Bacteroides thetaiotaomicron Putative hydrogenase (BT_1834)

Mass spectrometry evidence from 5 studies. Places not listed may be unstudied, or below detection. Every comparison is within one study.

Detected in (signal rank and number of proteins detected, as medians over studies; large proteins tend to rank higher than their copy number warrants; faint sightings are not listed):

- cultured cells; #1100 of 1900 (4 studies, 980 to 1400)
- cultured cells (Bacteroides thetaiotaomicron with Agathobacter rectalis); #1200 of 2000 (1 study)

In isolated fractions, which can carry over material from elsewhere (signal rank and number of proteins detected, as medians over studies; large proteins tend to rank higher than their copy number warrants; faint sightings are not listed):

- cultured cells, membranes; #450 of 3200 (1 study)

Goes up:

- whole cells of Bacteroides thetaiotaomicron VPI-5482; rokA deletion in ppGpp0 background vs ppGpp0 alone: 1.9x (n=6)